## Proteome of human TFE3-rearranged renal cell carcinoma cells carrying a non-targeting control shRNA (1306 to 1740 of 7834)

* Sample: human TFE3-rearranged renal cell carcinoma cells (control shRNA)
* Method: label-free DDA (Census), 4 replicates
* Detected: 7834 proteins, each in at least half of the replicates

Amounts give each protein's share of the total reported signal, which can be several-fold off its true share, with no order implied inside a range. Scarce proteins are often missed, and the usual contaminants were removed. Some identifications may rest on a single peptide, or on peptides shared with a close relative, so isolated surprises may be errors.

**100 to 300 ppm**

| Gene name | Name |
| --- | --- |
| AARS2 | Alanine--tRNA ligase, mitochondrial |
| ABCB1 | ATP-dependent translocase ABCB1 |
| ABCB7 | Iron-sulfur clusters transporter ABCB7, mitochondrial |
| ABCF2 | ATP-binding cassette sub-family F member 2 |
| ACACA | Acetyl-CoA carboxylase 1 |
| ACAD10 | Acyl-CoA dehydrogenase family member 10 |
| ACADM | Medium-chain specific acyl-CoA dehydrogenase, mitochondrial |
| ACOT9 | Acyl-coenzyme A thioesterase 9, mitochondrial |
| ACTL6A | Actin-like protein 6A |
| ADAM17 | Disintegrin and metalloproteinase domain-containing protein 17 |
| AGRN | Agrin |
| AHDC1 | Transcription factor Gibbin |
| AK4 | Adenylate kinase 4, mitochondrial |
| AKAP8L | A-kinase anchor protein 8-like |
| AMOTL1 | Angiomotin-like protein 1 |
| ANK3 | Ankyrin-3 |
| ANKLE2 | Ankyrin repeat and LEM domain-containing protein 2 |
| ANKRD17 | Ankyrin repeat domain-containing protein 17 |
| ANXA4 | Annexin A4 |
| ANXA7 | Annexin A7 |
| AP3B1 | AP-3 complex subunit beta-1 |
| APEX1 | DNA repair nuclease/redox regulator APEX1 |
| APP | Amyloid-beta precursor protein |
| ARFGEF1 | Brefeldin A-inhibited guanine nucleotide-exchange protein 1 |
| ARHGAP1 | Rho GTPase-activating protein 1 |
| ARHGEF2 | Rho guanine nucleotide exchange factor 2 |
| ARIH2 | E3 ubiquitin-protein ligase ARIH2 |
| ARL8A | ADP-ribosylation factor-like protein 8A |
| ARL8B | ADP-ribosylation factor-like protein 8B |
| ATL2 | Atlastin-2 |
| ATM | Serine-protein kinase ATM |
| ATP12A | Potassium-transporting ATPase alpha chain 2 |
| ATP13A2 | Polyamine-transporting ATPase 13A2 |
| ATP1B3 | Sodium/potassium-transporting ATPase subunit beta-3 |
| ATP6V1H | V-type proton ATPase subunit H |
| ATXN2 | Ataxin-2 |
| B2M | Beta-2-microglobulin |
| BAX | Apoptosis regulator BAX |
| BAZ2A | Bromodomain adjacent to zinc finger domain protein 2A |
| BIRC6 | Dual E2 ubiquitin-conjugating enzyme/E3 ubiquitin-protein ligase BIRC6 |
| BMS1 | Ribosome biogenesis protein BMS1 homolog |
| BRD4 | Bromodomain-containing protein 4 |
| BSN | Protein bassoon |
| BZW2 | eIF5-mimic protein 1 |
| CAPG | Macrophage-capping protein |
| CAPN1 | Calpain-1 catalytic subunit |
| CBR1 | Carbonyl reductase [NADPH] 1 |
| CBX5 | Chromobox protein homolog 5 |
| CCDC47 | PAT complex subunit CCDC47 |
| CCN1 | CCN family member 1 |
| CD47 | Leukocyte surface antigen CD47 |
| CD55 | Complement decay-accelerating factor |
| CD59 | CD59 glycoprotein |
| CDC42BPA | Serine/threonine-protein kinase MRCK alpha |
| CDC73 | Parafibromin |
| CDK13 | Cyclin-dependent kinase 13 |
| CDK5RAP2 | CDK5 regulatory subunit-associated protein 2 |
| CEMIP2 | Cell surface hyaluronidase CEMIP2 |
| CEP170 | Centrosomal protein of 170 kDa |
| CGN | Cingulin |
| CHD1 | Chromodomain-helicase-DNA-binding protein 1 |
| CHD3 | Chromodomain-helicase-DNA-binding protein 3 |
| CHD7 | Chromodomain-helicase-DNA-binding protein 7 |
| CHERP | Calcium homeostasis endoplasmic reticulum protein |
| CHMP2B | Charged multivesicular body protein 2b |
| CHMP4B | Charged multivesicular body protein 4b |
| CLDN1 | Claudin-1 |
| CLIP2 | CAP-Gly domain-containing linker protein 2 |
| CLPTM1 | Putative lipid scramblase CLPTM1 |
| CLPX | ATP-dependent clpX-like chaperone, mitochondrial |
| CLTB | Clathrin light chain B |
| CNOT1 | CCR4-NOT transcription complex subunit 1 |
| COL12A1 | Collagen alpha-1(XII) chain |
| COPG1 | Coatomer subunit gamma-1 |
| CPSF1 | Cleavage and polyadenylation specificity factor subunit 1 |
| CSDE1 | Cold shock domain-containing protein E1 |
| CSTF3 | Cleavage stimulation factor subunit 3 |
| CUL4B | Cullin-4B |
| CUX1 | Homeobox protein cut-like 1 |
| CUX2 | Homeobox protein cut-like 2 |
| CYC1 | Cytochrome c1, heme protein, mitochondrial |
| DCTN2 | Dynactin subunit 2 |
| DDAH2 | Putative hydrolase DDAH2 |
| DDX41 | Probable ATP-dependent RNA helicase DDX41 |
| DDX42 | ATP-dependent RNA helicase DDX42 |
| DDX54 | ATP-dependent RNA helicase DDX54 |
| DDX55 | ATP-dependent RNA helicase DDX55 |
| DENND4C | DENN domain-containing protein 4C |
| DHX16 | Pre-mRNA-splicing factor ATP-dependent RNA helicase DHX16 |
| DLG1 | Disks large homolog 1 |
| DLG5 | Disks large homolog 5 |
| DMXL2 | DmX-like protein 2 |
| DNAJC3 | DnaJ homolog subfamily C member 3 |
| DNM1L | Dynamin-1-like protein |
| DNM2 | Dynamin-2 |
| DNMT3B | DNA (cytosine-5)-methyltransferase 3B |
| DNTTIP2 | Deoxynucleotidyltransferase terminal-interacting protein 2 |
| DOCK7 | Dedicator of cytokinesis protein 7 |
| DSG2 | Desmoglein-2 |
| DSTN | Destrin |
| DYNC1I2 | Cytoplasmic dynein 1 intermediate chain 2 |
| EDC4 | Enhancer of mRNA-decapping protein 4 |
| EFHD1 | EF-hand domain-containing protein D1 |
| EGLN1 | Egl nine homolog 1 |
| EIF1AX | Eukaryotic translation initiation factor 1A, X-chromosomal |
| EIF2A | Eukaryotic translation initiation factor 2A |
| EIF2B3 | Translation initiation factor eIF2B subunit gamma |
| EIF3J | Eukaryotic translation initiation factor 3 subunit J |
| EIF3L | Eukaryotic translation initiation factor 3 subunit L |
| ELAC2 | Zinc phosphodiesterase ELAC protein 2 |
| EMC1 | ER membrane protein complex subunit 1 |
| ENAH | Protein enabled homolog |
| ENPP6 | Glycerophosphocholine cholinephosphodiesterase ENPP6 |
| ERAP1 | Endoplasmic reticulum aminopeptidase 1 |
| ERO1A | ERO1-like protein alpha |
| FABP5 | Fatty acid-binding protein 5 |
| FAF2 | FAS-associated factor 2 |
| FAM50B | Protein FAM50B |
| FDFT1 | Squalene synthase |
| FILIP1L | Filamin A-interacting protein 1-like |
| FKBP15 | FK506-binding protein 15 |
| FKBP9 | Peptidyl-prolyl cis-trans isomerase FKBP9 |
| FRYL | Protein furry homolog-like |
| FTSJ3 | pre-rRNA 2'-O-ribose RNA methyltransferase FTSJ3 |
| G6PD | Glucose-6-phosphate 1-dehydrogenase |
| GADD45GIP1 | Large ribosomal subunit protein mL64 |
| GAK | Cyclin-G-associated kinase |
| GALNT3 | Polypeptide N-acetylgalactosaminyltransferase 3 |
| GBF1 | Golgi-specific brefeldin A-resistance guanine nucleotide exchange factor 1 |
| GBP2 | Guanylate-binding protein 2 |
| GCLC | Glutamate--cysteine ligase catalytic subunit |
| GDI1 | Rab GDP dissociation inhibitor alpha |
| GGT1 | Glutathione hydrolase 1 proenzyme |
| GOLIM4 | Golgi integral membrane protein 4 |
| GPATCH1 | G patch domain-containing protein 1 |
| GPATCH8 | G patch domain-containing protein 8 |
| GRIPAP1 | GRIP1-associated protein 1 |
| GRPEL2 | GrpE protein homolog 2, mitochondrial |
| GSN | Gelsolin |
| GSPT1 | Eukaryotic peptide chain release factor GTP-binding subunit ERF3A |
| GTF2F1 | General transcription factor IIF subunit 1 |
| GTF3C3 | General transcription factor 3C polypeptide 3 |
| HBS1L | HBS1-like protein |
| HCCS | Holocytochrome c-type synthase |
| HECTD1 | E3 ubiquitin-protein ligase HECTD1 |
| HERC1 | Probable E3 ubiquitin-protein ligase HERC1 |
| HEXB | Beta-hexosaminidase subunit beta |
| HK2 | Hexokinase-2 |
| HLA-E | HLA class I histocompatibility antigen, alpha chain E |
| HMGA2 | High mobility group protein HMGI-C |
| HMGB1 | High mobility group protein B1 |
| HMGCS1 | Hydroxymethylglutaryl-CoA synthase, cytoplasmic |
| HMGN3 | High mobility group nucleosome-binding domain-containing protein 3 |
| HMOX2 | Heme oxygenase 2 |
| HRAS | GTPase HRas |
| IQGAP3 | Ras GTPase-activating-like protein IQGAP3 |
| KALRN | Kalirin |
| KDM1A | Lysine-specific histone demethylase 1A |
| KDM3B | Lysine-specific demethylase 3B |
| KHDRBS2 | KH domain-containing, RNA-binding, signal transduction-associated protein 2 |
| KIAA1671 | Uncharacterized protein KIAA1671 |
| KIF14 | Kinesin-like protein KIF14 |
| KIF1A | Kinesin-like protein KIF1A |
| KIF1B | Kinesin-like protein KIF1B |
| KIF2C | Kinesin-like protein KIF2C |
| KIF5C | Kinesin heavy chain isoform 5C |
| KIFC1 | Kinesin-like protein KIFC1 |
| KMT2C | Histone-lysine N-methyltransferase 2C |
| KPNA2 | Importin subunit alpha-1 |
| KPNA6 | Importin subunit alpha-7 |
| KRT19 | Keratin, type I cytoskeletal 19 |
| LAMA1 | Laminin subunit alpha-1 |
| LAMC2 | Laminin subunit gamma-2 |
| LAP3 | Cytosol aminopeptidase |
| LEMD2 | LEM domain-containing protein 2 |
| LEMD3 | Inner nuclear membrane protein Man1 |
| LGALS3BP | Galectin-3-binding protein |
| LNPEP | Leucyl-cystinyl aminopeptidase |
| LRRFIP1 | Leucine-rich repeat flightless-interacting protein 1 |
| LSS | Lanosterol synthase |
| LUC7L3 | Luc7-like protein 3 |
| LZTS2 | Leucine zipper putative tumor suppressor 2 |
| M6PR | Cation-dependent mannose-6-phosphate receptor |
| MACROH2A2 | Core histone macro-H2A.2 |
| MAP7D1 | MAP7 domain-containing protein 1 |
| MARK2 | Serine/threonine-protein kinase MARK2 |
| MCCC2 | Methylcrotonoyl-CoA carboxylase beta chain, mitochondrial |
| MCTS1 | Malignant T-cell-amplified sequence 1 |
| MECP2 | Methyl-CpG-binding protein 2 |
| MED1 | Mediator of RNA polymerase II transcription subunit 1 |
| MFAP1 | Microfibrillar-associated protein 1 |
| MFN2 | Mitofusin-2 |
| MGME1 | Mitochondrial genome maintenance exonuclease 1 |
| MICAL3 | [F-actin]-monooxygenase MICAL3 |
| MPHOSPH8 | M-phase phosphoprotein 8 |
| MRC2 | C-type mannose receptor 2 |
| MRPL12 | Large ribosomal subunit protein bL12m |
| MRPL37 | Large ribosomal subunit protein mL37 |
| MRPL39 | Large ribosomal subunit protein mL39 |
| MRPS27 | Small ribosomal subunit protein mS27 |
| MSH2 | DNA mismatch repair protein Msh2 |
| MT-CO2 | Cytochrome c oxidase subunit 2 |
| MYCBP2 | E3 ubiquitin-protein ligase MYCBP2 |
| MYH7B | Myosin-7B |
| MYO5C | Unconventional myosin-Vc |
| NAP1L4 | Nucleosome assembly protein 1-like 4 |
| NBEA | Neurobeachin |
| NCBP3 | Nuclear cap-binding protein subunit 3 |
| NCEH1 | Neutral cholesterol ester hydrolase 1 |
| NCOR2 | Nuclear receptor corepressor 2 |
| NCSTN | Nicastrin |
| NDUFAF2 | NADH dehydrogenase [ubiquinone] 1 alpha subcomplex assembly factor 2 |
| NDUFB11 | NADH dehydrogenase [ubiquinone] 1 beta subcomplex subunit 11, mitochondrial |
| NDUFS2 | NADH dehydrogenase [ubiquinone] iron-sulfur protein 2, mitochondrial |
| NDUFS3 | NADH dehydrogenase [ubiquinone] iron-sulfur protein 3, mitochondrial |
| NDUFV1 | NADH dehydrogenase [ubiquinone] flavoprotein 1, mitochondrial |
| NF2 | Merlin |
| NFS1 | Cysteine desulfurase |
| NIN | Ninein |
| NKTR | NK-tumor recognition protein |
| NLN | Neurolysin, mitochondrial |
| NMD3 | 60S ribosomal export protein NMD3 |
| NME2P1 | Putative nucleoside diphosphate kinase |
| NMT1 | Glycylpeptide N-tetradecanoyltransferase 1 |
| NMT2 | Glycylpeptide N-tetradecanoyltransferase 2 |
| NOM1 | Nucleolar MIF4G domain-containing protein 1 |
| NONO | Non-POU domain-containing octamer-binding protein |
| NOTCH2 | Neurogenic locus notch homolog protein 2 |
| NPC1 | NPC intracellular cholesterol transporter 1 |
| NPEPPS | Puromycin-sensitive aminopeptidase |
| NR2F2 | COUP transcription factor 2 |
| NRAS | GTPase NRas |
| NRBP1 | Nuclear receptor-binding protein |
| NRP2 | Neuropilin-2 |
| NSD2 | Histone-lysine N-methyltransferase NSD2 |
| NSFL1C | NSFL1 cofactor p47 |
| NSUN2 | RNA cytosine C(5)-methyltransferase NSUN2 |
| NUCB2 | Nucleobindin-2 |
| NUCKS1 | Nuclear ubiquitous casein and cyclin-dependent kinase substrate 1 |
| NUP160 | Nuclear pore complex protein Nup160 |
| NUP188 | Nucleoporin NUP188 |
| NUP35 | Nucleoporin NUP35 |
| NUP88 | Nuclear pore complex protein Nup88 |
| OCIAD1 | OCIA domain-containing protein 1 |
| OCIAD2 | OCIA domain-containing protein 2 |
| OGDHL | 2-oxoglutarate dehydrogenase-like, mitochondrial |
| OSBP | Oxysterol-binding protein 1 |
| PAK1IP1 | p21-activated protein kinase-interacting protein 1 |
| PARP14 | Protein mono-ADP-ribosyltransferase PARP14 |
| PBXIP1 | Pre-B-cell leukemia transcription factor-interacting protein 1 |
| PCM1 | Pericentriolar material 1 protein |
| PCYT1A | Choline-phosphate cytidylyltransferase A |
| PDLIM7 | PDZ and LIM domain protein 7 |
| PDS5B | Sister chromatid cohesion protein PDS5 homolog B |
| PEG10 | Retrotransposon-derived protein PEG10 |
| PGAM2 | Phosphoglycerate mutase 2 |
| PGM3 | Phosphoacetylglucosamine mutase |
| PHF14 | PHD finger protein 14 |
| PHLDB2 | Pleckstrin homology-like domain family B member 2 |
| PI4K2A | Phosphatidylinositol 4-kinase type 2-alpha |
| PICALM | Phosphatidylinositol-binding clathrin assembly protein |
| PIK3R4 | Phosphoinositide 3-kinase regulatory subunit 4 |
| PLAA | Phospholipase A-2-activating protein |
| PLCB4 | 1-phosphatidylinositol 4,5-bisphosphate phosphodiesterase beta-4 |
| PLGRKT | Plasminogen receptor (KT) |
| PLOD1 | Procollagen-lysine,2-oxoglutarate 5-dioxygenase 1 |
| PLOD3 | Multifunctional procollagen lysine hydroxylase and glycosyltransferase LH3 |
| POGZ | Pogo transposable element with ZNF domain |
| POLDIP3 | Polymerase delta-interacting protein 3 |
| POLR1B | DNA-directed RNA polymerase I subunit RPA2 |
| POR | NADPH--cytochrome P450 reductase |
| PPFIA1 | Liprin-alpha-1 |
| PPM1G | Protein phosphatase 1G |
| PPME1 | Protein phosphatase methylesterase 1 |
| PPWD1 | Peptidylprolyl isomerase domain and WD repeat-containing protein 1 |
| PRKAR2A | cAMP-dependent protein kinase type II-alpha regulatory subunit |
| PRMT1 | Protein arginine N-methyltransferase 1 |
| PRP4K | Serine/threonine-protein kinase PRP4 homolog |
| PRRC2A | Protein PRRC2A |
| PSMA3 | Proteasome subunit alpha type-3 |
| PSMA4 | Proteasome subunit alpha type-4 |
| PSMA7 | Proteasome subunit alpha type-7 |
| PSMB4 | Proteasome subunit beta type-4 |
| PSMB5 | Proteasome subunit beta type-5 |
| PSMC4 | 26S proteasome regulatory subunit 6B |
| PSMC6 | 26S proteasome regulatory subunit 10B |
| PSMD11 | 26S proteasome non-ATPase regulatory subunit 11 |
| PSMD13 | 26S proteasome non-ATPase regulatory subunit 13 |
| PSMD6 | 26S proteasome non-ATPase regulatory subunit 6 |
| PTGFRN | Prostaglandin F2 receptor negative regulator |
| PTPN6 | Tyrosine-protein phosphatase non-receptor type 6 |
| PUM1 | Pumilio homolog 1 |
| PUM3 | Pumilio homolog 3 |
| PXDN | Peroxidasin homolog |
| PYCR1 | Pyrroline-5-carboxylate reductase 1, mitochondrial |
| RAB13 | Ras-related protein Rab-13 |
| RAB3C | Ras-related protein Rab-3C |
| RAB3GAP1 | Rab3 GTPase-activating protein catalytic subunit |
| RAB5A | Ras-related protein Rab-5A |
| RAB6B | Ras-related protein Rab-6B |
| RABGAP1 | Rab GTPase-activating protein 1 |
| RB1CC1 | RB1-inducible coiled-coil protein 1 |
| RBBP4 | Histone-binding protein RBBP4 |
| RBBP6 | E3 ubiquitin-protein ligase RBBP6 |
| RBM12 | RNA-binding protein 12 |
| RBM12B | RNA-binding protein 12B |
| RBM15 | RNA-binding protein 15 |
| RBM17 | Splicing factor 45 |
| RBM19 | Probable RNA-binding protein 19 |
| RBM26 | RNA-binding protein 26 |
| RBM27 | RNA-binding protein 27 |
| RBM28 | RNA-binding protein 28 |
| RBM34 | RNA-binding protein 34 |
| RBM4B | RNA-binding protein 4B |
| RC3H1 | Roquin-1 |
| RDH11 | Retinol dehydrogenase 11 |
| RECQL5 | ATP-dependent DNA helicase Q5 |
| RHOJ | Rho-related GTP-binding protein RhoJ |
| RHOQ | Rho-related GTP-binding protein RhoQ |
| RNH1 | Ribonuclease inhibitor |
| RPAP3 | RNA polymerase II-associated protein 3 |
| RPL27 | Large ribosomal subunit protein eL27 |
| RPL32 | Large ribosomal subunit protein eL32 |
| RPL36A | Large ribosomal subunit protein eL42 |
| RPL36AL | Ribosomal protein eL42-like |
| RPS15 | Small ribosomal subunit protein uS19 |
| RPS15A | Small ribosomal subunit protein uS8 |
| RPS20 | Small ribosomal subunit protein uS10 |
| RPS26 | Small ribosomal subunit protein eS26 |
| RPS27L | Ribosomal protein eS27-like |
| RRP12 | RRP12-like protein |
| RSF1 | Remodeling and spacing factor 1 |
| RUFY1 | RUN and FYVE domain-containing protein 1 |
| SACM1L | Phosphatidylinositol-3-phosphatase SAC1 |
| SACS | Sacsin |
| SAP18 | Histone deacetylase complex subunit SAP18 |
| SCARB2 | Lysosome membrane protein 2 |
| SCCPDH | Saccharopine dehydrogenase-like oxidoreductase |
| SDHB | Succinate dehydrogenase [ubiquinone] iron-sulfur subunit, mitochondrial |
| SEC13 | Protein SEC13 homolog |
| SEC62 | Translocation protein SEC62 |
| SEL1L | Protein sel-1 homolog 1 |
| SETD2 | Histone-lysine N-methyltransferase SETD2 |
| SF3A3 | Splicing factor 3A subunit 3 |
| SHOC2 | Leucine-rich repeat protein SHOC-2 |
| SIN3A | Paired amphipathic helix protein Sin3a |
| SKIC3 | Superkiller complex protein 3 |
| SLC12A6 | Solute carrier family 12 member 6 |
| SLC27A4 | Long-chain fatty acid transport protein 4 |
| SLIRP | SRA stem-loop-interacting RNA-binding protein, mitochondrial |
| SMARCC1 | SWI/SNF complex subunit SMARCC1 |
| SMARCE1 | SWI/SNF-related matrix-associated actin-dependent regulator of chromatin subfamily E member 1 |
| SNRPC | U1 small nuclear ribonucleoprotein C |
| SNW1 | SNW domain-containing protein 1 |
| SNX5 | Sorting nexin-5 |
| SNX6 | Sorting nexin-6 |
| SNX9 | Sorting nexin-9 |
| SPATA20 | Spermatogenesis-associated protein 20 |
| SPCS2 | Signal peptidase complex subunit 2 |
| SPCS3 | Signal peptidase complex subunit 3 |
| SPECC1L | Cytospin-A |
| SPEN | Msx2-interacting protein |
| SPRYD4 | SPRY domain-containing protein 4 |
| SPTB | Spectrin beta chain, erythrocytic |
| SPTLC2 | Serine palmitoyltransferase 2 |
| SRP14 | Signal recognition particle 14 kDa protein |
| SRP54 | Signal recognition particle subunit SRP54 |
| SRSF8 | Serine/arginine-rich splicing factor 8 |
| SSR1 | Translocon-associated protein subunit alpha |
| STARD9 | StAR-related lipid transfer protein 9 |
| STK26 | Serine/threonine-protein kinase 26 |
| STRAP | Serine-threonine kinase receptor-associated protein |
| STUB1 | E3 ubiquitin-protein ligase CHIP |
| SUCLA2 | Succinate--CoA ligase [ADP-forming] subunit beta, mitochondrial |
| SUN1 | SUN domain-containing protein 1 |
| SUPT5H | Transcription elongation factor SPT5 |
| SWAP70 | Switch-associated protein 70 |
| SYNRG | Synergin gamma |
| TAX1BP1 | Tax1-binding protein 1 |
| TBCA | Tubulin-specific chaperone A |
| TBL2 | Transducin beta-like protein 2 |
| TEX10 | Testis-expressed protein 10 |
| TFAM | Transcription factor A, mitochondrial |
| TFG | Protein TFG |
| TGM2 | Protein-glutamine gamma-glutamyltransferase 2 |
| THBS2 | Thrombospondin-2 |
| TIA1 | Cytotoxic granule associated RNA binding protein TIA1 |
| TIMM50 | Mitochondrial import inner membrane translocase subunit TIM50 |
| TM9SF2 | Transmembrane 9 superfamily member 2 |
| TM9SF3 | Transmembrane 9 superfamily member 3 |
| TMCO1 | Calcium load-activated calcium channel |
| TMEM165 | Putative divalent cation/proton antiporter TMEM165 |
| TMEM87A | Transmembrane protein 87A |
| TOMM40 | Mitochondrial import receptor subunit TOM40 homolog |
| TOR1AIP2 | Torsin-1A-interacting protein 2 |
| TRA2A | Transformer-2 protein homolog alpha |
| TRA2B | Transformer-2 protein homolog beta |
| TRMT10C | tRNA methyltransferase 10 homolog C |
| TSC22D1 | TSC22 domain family protein 1 |
| TTC3 | E3 ubiquitin-protein ligase TTC3 |
| TTN | Titin |
| TXLNA | Alpha-taxilin |
| UAP1 | UDP-N-acetylhexosamine pyrophosphorylase |
| UBA2 | SUMO-activating enzyme subunit 2 |
| UBAC2 | Ubiquitin-associated domain-containing protein 2 |
| UBE2N | Ubiquitin-conjugating enzyme E2 N |
| UBE2NL | Putative ubiquitin-conjugating enzyme E2 N-like |
| UBTF | Nucleolar transcription factor 1 |
| USP10 | Ubiquitin carboxyl-terminal hydrolase 10 |
| USP25 | Ubiquitin carboxyl-terminal hydrolase 25 |
| USP36 | Ubiquitin carboxyl-terminal hydrolase 36 |
| USP7 | Ubiquitin carboxyl-terminal hydrolase 7 |
| UTP11 | Probable U3 small nucleolar RNA-associated protein 11 |
| UTP6 | U3 small nucleolar RNA-associated protein 6 homolog |
| VIRMA | Protein virilizer homolog |
| VPS35 | Vacuolar protein sorting-associated protein 35 |
| VWA8 | von Willebrand factor A domain-containing protein 8 |
| WAC | WW domain-containing adapter protein with coiled-coil |
| WBP11 | WW domain-binding protein 11 |
| WDHD1 | WD repeat and HMG-box DNA-binding protein 1 |
| WDR11 | WD repeat-containing protein 11 |
| WDR33 | pre-mRNA 3' end processing protein WDR33 |
| WDR43 | WD repeat-containing protein 43 |
| WDR44 | WD repeat-containing protein 44 |
| WDR48 | WD repeat-containing protein 48 |
| WNK2 | Serine/threonine-protein kinase WNK2 |
| XPO5 | Exportin-5 |
| YES1 | Tyrosine-protein kinase Yes |
| YME1L1 | ATP-dependent zinc metalloprotease YME1L1 |
| YTHDF2 | YTH domain-containing family protein 2 |
| ZC3H14 | Zinc finger CCCH domain-containing protein 14 |
| ZC3H18 | Zinc finger CCCH domain-containing protein 18 |
| ZMYM4 | Zinc finger MYM-type protein 4 |
| ZNF207 | BUB3-interacting and GLEBS motif-containing protein ZNF207 |
| ZNF318 | Zinc finger protein 318 |